Title: Gallus gallus ALDH18A1, Delta-1-pyrroline-5-carboxylate synthase

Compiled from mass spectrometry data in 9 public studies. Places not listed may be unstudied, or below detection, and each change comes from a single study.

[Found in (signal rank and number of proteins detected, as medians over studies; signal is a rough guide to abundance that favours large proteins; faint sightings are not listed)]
embryonic fibroblasts  #96 of 2300 (1 study)
DT40 cells  #570 of 5100 (2 studies, 350 to 790)
chondrogenic micromass culture  #640 of 5900 (1 study)
bursa of Fabricius (Gallus gallus with Reticuloendotheliosis virus)  #1100 of 5600 (1 study)
liver  #1100 of 5300 (1 study)
midbrain  #2900 of 5800 (1 study)
brain  #3100 of 6300 (1 study)

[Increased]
day 15 vs day 1 of chondrogenic culture [chondrogenic micromass cultures from chicken embryonic limb bud chondroprogenitor cells]: 4.8-fold (n=3)
day 6 vs day 1 of chondrogenic culture [chondrogenic micromass cultures from chicken embryonic limb bud chondroprogenitor cells]: 1.7-fold (n=3)

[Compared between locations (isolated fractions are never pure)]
migrasomes (trypsin) vs cell body [Gallus gallus embryo cells]: 1.7-fold higher (n=2)